# TCTP1 (Translationally-controlled tumor protein 1) in Arabidopsis thaliana [P31265]

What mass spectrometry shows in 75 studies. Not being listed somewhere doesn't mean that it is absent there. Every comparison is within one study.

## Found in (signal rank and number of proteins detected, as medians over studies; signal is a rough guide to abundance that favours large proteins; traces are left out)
- leaf trichomes	rank 26 of 940 (1 study)
- root	rank 64 of 4800 (7 studies, 32 to 180)
- cultured cells	rank 90 of 3500 (3 studies, 34 to 160)
- shoot	rank 120 of 4100 (6 studies, 37 to 260)
- mature pollen	rank 120 of 3700 (1 study)
- whole plant	rank 150 of 4600 (5 studies, 77 to 260)
- cell suspension culture	rank 180 of 4800 (1 study)
- seedling	rank 180 of 3800 (20 studies, middle half 130 to 230)
- rosette	rank 200 of 2500 (5 studies, 110 to 550)
- seed	rank 150 of 1400 (3 studies, 99 to 220)
- leaf	rank 210 of 2100 (17 studies, middle half 160 to 250)
- dry seed	rank 240 of 2800 (1 study)
- seedling (Arabidopsis thaliana with Actinacidiphila bryophytorum)	rank 260 of 2400 (1 study)
- seedling (Arabidopsis thaliana with Actinacidiphila cocklensis)	rank 270 of 2400 (1 study)
- leaf epidermis	rank 390 of 3700 (1 study)
- leaf epidermis (Arabidopsis thaliana with Fusarium graminearum)	rank 420 of 3600 (1 study)

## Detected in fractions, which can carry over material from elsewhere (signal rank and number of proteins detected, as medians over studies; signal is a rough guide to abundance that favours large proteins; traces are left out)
- cell suspension culture, soluble fraction	rank 27 of 6000 (1 study)
- seed, monosomes	rank 130 of 6300 (1 study)
- hypocotyl, cytosol	rank 110 of 2900 (1 study)
- seed, polysomes	rank 160 of 5300 (1 study)
- leaf, Golgi apparatus	rank 120 of 730 (1 study)
- rosette, apoplast	rank 130 of 820 (1 study)
- leaf apoplast, apoplastic fluid	rank 180 of 1400 (2 studies, 140 to 220)
- leaf apoplast, apoplastic fluid (Arabidopsis thaliana with Albugo laibachii)	rank 240 of 2000 (1 study)
- leaf apoplast, apoplastic fluid (Arabidopsis thaliana with Albugo candida)	rank 280 of 2000 (1 study)
- hypocotyl, membranes	rank 200 of 910 (1 study)
- leaf, membranes	rank 360 of 2600 (1 study)
- leaf, apoplastic fluid	rank 290 of 1300 (1 study)
- chloroplasts	rank 560 of 3700 (1 study)
- root, plasma membrane	rank 720 of 4800 (1 study)
- cotyledon, soluble fraction	rank 460 of 1800 (1 study)
- inflorescence, nuclei-enriched extract	rank 960 of 3200 (1 study)

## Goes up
- combined high light and chilling stress (72 h) vs control conditions, in Col-0 [rosette leaves of Arabidopsis thaliana Col-0 plants]: 1.6-fold (n=3)
- 72 h vs 48 h after imbibition [seeds of Arabidopsis thaliana Col-0]: 1.5-fold (n=3)

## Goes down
- rof1 rof2 double mutant vs wild type, both at 22 °C [rof1 rof2 double mutant Arabidopsis thaliana seedlings vs wild-type Arabidopsis thaliana seedlings]: 1.9-fold (n=3)

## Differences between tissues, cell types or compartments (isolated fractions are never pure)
- purified trichomes vs trichome-depleted leaf [Arabidopsis thaliana]: 3.6-fold lower (n=4)